## Gallus gallus TMEM131, Uncharacterized protein

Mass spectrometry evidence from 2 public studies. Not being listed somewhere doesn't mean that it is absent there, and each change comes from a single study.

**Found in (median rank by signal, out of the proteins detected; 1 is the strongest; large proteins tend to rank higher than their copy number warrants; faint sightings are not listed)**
DT40 cells — no. 3800 of 6100 (1 study)

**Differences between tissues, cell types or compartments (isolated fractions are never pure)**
Gallus gallus embryo cells | migrasomes (collagen) vs cell body | 2.7x higher (n=3)
Gallus gallus embryo cells | migrasomes (trypsin) vs cell body | 2.2x higher (n=2)